## poly(A)-specific ribonuclease (Cnot8) in Rattus norvegicus

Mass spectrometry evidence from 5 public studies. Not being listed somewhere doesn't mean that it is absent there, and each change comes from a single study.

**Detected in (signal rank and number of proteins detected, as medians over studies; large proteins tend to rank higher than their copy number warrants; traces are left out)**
* bone marrow mesenchymal stromal cells  rank 540 of 7300 (1 study)
* heart primordium  rank 3200 of 7200 (1 study)
* thymus  rank 2600 of 3800 (1 study)
* primitive heart tube  rank 4200 of 7100 (1 study)
* INS-1E cells  rank 5800 of 10000 (1 study)

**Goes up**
* neonatal rat ventricular myocytes in culture | Tbx18 transduction vs GFP transduction | 1.4-fold (n=5)

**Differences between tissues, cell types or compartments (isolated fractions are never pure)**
* Rattus norvegicus INS-1E cells | nucleus vs total lysate | 1.8-fold higher (n=3)